# PE P-34:2

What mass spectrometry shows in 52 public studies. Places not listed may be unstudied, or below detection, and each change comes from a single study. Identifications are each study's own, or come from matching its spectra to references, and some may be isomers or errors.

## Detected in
* blood plasma (Homo sapiens)  11 studies
* blood serum (Homo sapiens)  5 studies
* retina (Mus musculus)  3 studies
* sciatic nerve (Mus musculus)  3 studies
* subcutaneous adipose tissue (Homo sapiens)  2 studies
* Huh-7 Lok cells (Homo sapiens)  2 studies
* blood plasma (Mus musculus)  2 studies
* kidney (Mus musculus)  2 studies
* liver (Mus musculus)  2 studies
* blood plasma (Rattus norvegicus)  2 studies
* colon (Rattus norvegicus)  2 studies
* eggs (Aedes albopictus)  1 study
* MDA-MB-468 cells (Homo sapiens)  1 study
* visceral adipose tissue (Homo sapiens)  1 study
* adipocytes (Homo sapiens)  1 study
* SKOV3IP1 cells (Homo sapiens)  1 study
* white adipose tissue (Homo sapiens)  1 study
* Huh7 cells (Homo sapiens)  1 study
* GSC 8-11 cells (Homo sapiens)  1 study
* pancreatic cyst fluid (Homo sapiens)  1 study
* skeletal muscle (Homo sapiens)  1 study
* muscle (Homo sapiens)  1 study
* 22Rv1 cells (Homo sapiens)  1 study
* umbilical cord blood plasma (Homo sapiens)  1 study
* cord blood plasma (Homo sapiens)  1 study
* feces (Homo sapiens)  1 study
* thyroid (Homo sapiens)  1 study
* frontal cortex (Homo sapiens)  1 study
* mammary epithelial stem-like cells (Homo sapiens)  1 study
* embryonic fibroblasts (Mus musculus)  1 study
* embryonic stem cells (Mus musculus)  1 study
* induced pluripotent stem cells (Mus musculus)  1 study
* dorsal root ganglion (Mus musculus)  1 study
* skeletal muscle (Mus musculus)  1 study
* blood serum (Mus musculus)  1 study
* entorhinal cortex (Mus musculus)  1 study
* primary visual cortex (Mus musculus)  1 study
* cortical neurons (Mus musculus)  1 study
* heart (Mus musculus)  1 study
* cerebral cortex (Mus musculus)  1 study
* feces (Mus musculus)  1 study
* supraspinatus muscle (Rattus norvegicus)  1 study
* distal colon (Rattus norvegicus)  1 study
* intestinal neoplasm (Rattus norvegicus)  1 study
* hippocampus (Rattus norvegicus)  1 study
* cortex (Rattus norvegicus)  1 study
* hypothalamus (Rattus norvegicus)  1 study
* gastrocnemius muscle (Rattus norvegicus)  1 study
* skeletal muscle (vastus lateralis) (Rattus norvegicus)  1 study
* heart (Rattus norvegicus)  1 study
* kidney (Rattus norvegicus)  1 study
* adrenal gland (Rattus norvegicus)  1 study
* spleen (Rattus norvegicus)  1 study
* ovary (Rattus norvegicus)  1 study
* lung (Rattus norvegicus)  1 study
* small intestine (Rattus norvegicus)  1 study
* liver (Rattus norvegicus)  1 study
* brown adipose tissue (Rattus norvegicus)  1 study
* white adipose tissue (Rattus norvegicus)  1 study
* vena cava (Rattus norvegicus)  1 study
* cultured cells (Trypanosoma brucei brucei)  1 study

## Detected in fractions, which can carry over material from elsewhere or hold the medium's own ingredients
* blood plasma, HDL (Homo sapiens)  1 study
* frontal cortex, extracellular vesicles (Homo sapiens)  1 study
* gastrocnemius muscle, mitochondria (Rattus norvegicus)  1 study

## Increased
* blood plasma of male C57BL/6 mice; diet reversal to 10% fat vs continued high-fat diet, at 24 weeks: 1.6x (n=8)
* human MDA-MB-468 breast cancer cells; 370 µM homocysteine for 48 h vs 100 µM methionine at 0 h: 1.5x (n=4)

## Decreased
* serum of adult male C57BL/6 mice; high-fat diet vs chow diet, both with plain water: 1.9x (n=11)
* left supraspinatus muscle of rats; 60 days after rotator cuff tear vs before tear: 2x (n=5)
* left supraspinatus muscle of rats; 30 days after rotator cuff tear vs before tear: 1.7x (n=5)

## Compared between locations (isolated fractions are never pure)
* Homo sapiens; cord blood vs first trimester maternal plasma: 3.7x lower (n=44)